## Sus scrofa GIMAP4 (GTPase IMAP family member 4) [K9IVM5]

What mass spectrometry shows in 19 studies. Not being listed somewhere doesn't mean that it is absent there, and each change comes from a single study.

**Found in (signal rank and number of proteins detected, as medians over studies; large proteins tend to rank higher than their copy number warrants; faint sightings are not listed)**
peripheral blood mononuclear cells	#130 of 2800 (1 study)
airway leukocytes	#210 of 2400 (1 study)
lung	#420 of 6100 (1 study)
lung lower lobe	#430 of 3200 (1 study)
lung upper lobe	#420 of 2900 (1 study)
lung	#600 of 4600 (1 study)
small intestine submucosa	#400 of 1300 (1 study)
breast	#580 of 2200 (1 study)
jejunum (Sus scrofa domesticus with Porcine epidemic diarrhea virus)	#710 of 1300 (1 study)
endometrium	#1500 of 5100 (1 study)
left atrium	#1600 of 5200 (1 study)
right atrium	#1600 of 5200 (1 study)
left ventricle	#1600 of 5000 (1 study)
distal colon	#1300 of 3200 (1 study)
kidney	#1400 of 3300 (1 study)
jejunum	#890 of 1300 (1 study)
proximal colon	#1500 of 3500 (1 study)
vocal fold	#1100 of 1600 (1 study)
cecum	#1700 of 3500 (1 study)
liver	#2100 of 5600 (1 study)
pituitary gland	#2400 of 6400 (1 study)
right ventricle	#2200 of 5000 (1 study)
caudate nucleus	#2400 of 5100 (1 study)
heart left ventricle	#2100 of 3500 (1 study)
jejunum	#2300 of 3500 (1 study)
pancreas	#3300 of 6900 (1 study)

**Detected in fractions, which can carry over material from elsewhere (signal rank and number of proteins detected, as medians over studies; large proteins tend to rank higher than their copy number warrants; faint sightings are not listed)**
small intestine, decellularized extracellular matrix	#81 of 730 (1 study)

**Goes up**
PEDV infection vs uninfected control [jejunum of 7-day-old piglets]: 1.6-fold (n=7)
Duchenne muscular dystrophy model (DMD exon 52 deletion) vs wild type [skeletal muscle (tibialis cranialis) of 3.5-month-old pigs]: 4.4-fold (n=3)

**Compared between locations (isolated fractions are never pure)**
jejunum vs proximal colon [gastrointestinal mucus of adult pig]: 1.3-fold lower (n=3)